Title: Endophilin-A (EndoB) in Drosophila melanogaster

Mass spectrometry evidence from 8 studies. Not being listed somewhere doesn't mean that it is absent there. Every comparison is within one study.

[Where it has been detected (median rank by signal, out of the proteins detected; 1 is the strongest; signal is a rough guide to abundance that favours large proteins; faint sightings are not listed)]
• head: #510 of 5300 (3 studies, 350 to 870)
• S2R+ cells: #1500 of 4200 (1 study)
• larva: #1800 of 5000 (1 study)
• prepupa: #3100 of 6900 (1 study)
• testis: #3000 of 5700 (1 study)

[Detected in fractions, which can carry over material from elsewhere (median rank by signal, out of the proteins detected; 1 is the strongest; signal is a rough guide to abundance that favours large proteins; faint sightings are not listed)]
• brain, mitochondria: #300 of 2000 (1 study)
• S2 cells, lipid droplets: #980 of 4100 (1 study)